Macaca mulatta PSMA1 (Proteasome subunit alpha type)

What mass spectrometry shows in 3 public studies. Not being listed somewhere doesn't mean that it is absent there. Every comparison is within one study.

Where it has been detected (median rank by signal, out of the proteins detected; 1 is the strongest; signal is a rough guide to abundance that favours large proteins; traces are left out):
• pituitary gland — #310 of 7200 (1 study)
• thymus — #340 of 6800 (1 study)
• spleen — #360 of 6400 (1 study)
• stomach — #440 of 6600 (1 study)
• adrenal gland — #480 of 7100 (1 study)
• seminal plasma — #260 of 1600 (1 study)
• skin of back — #470 of 5300 (1 study)
• fallopian tube — #580 of 6400 (1 study)
• kidney — #620 of 5900 (1 study)
• frontal pole — #650 of 6000 (1 study)
• liver — #590 of 4900 (1 study)
• hypothalamus — #660 of 6100 (1 study)
• uterus — #590 of 4800 (1 study)
• pancreas — #640 of 5300 (1 study)
• ovary — #580 of 4400 (1 study)
• lung — #690 of 6200 (1 study)
• femoral artery — #550 of 3500 (1 study)
• ileocecum — #680 of 5300 (1 study)
• cecum — #820 of 6500 (1 study)
• hippocampus — #810 of 5800 (1 study)
• thyroid gland — #770 of 5000 (1 study)
• carotid artery — #730 of 4500 (1 study)
• supramarginal gyrus — #900 of 6200 (1 study)
• skeletal muscle — #530 of 2000 (1 study)
• superior temporal gyrus — #910 of 6000 (1 study)
• aortic arch — #840 of 4800 (1 study)
• heart — #730 of 3300 (1 study)
• duodenum — #1200 of 5900 (1 study)
• primary visual cortex — #570 of 1200 (1 study)
• facial skin — #960 of 3400 (1 study)
• femoral vein — #1000 of 3300 (1 study)
• entorhinal cortex — #640 of 1300 (1 study)
• dorsolateral prefrontal cortex — #710 of 1100 (1 study)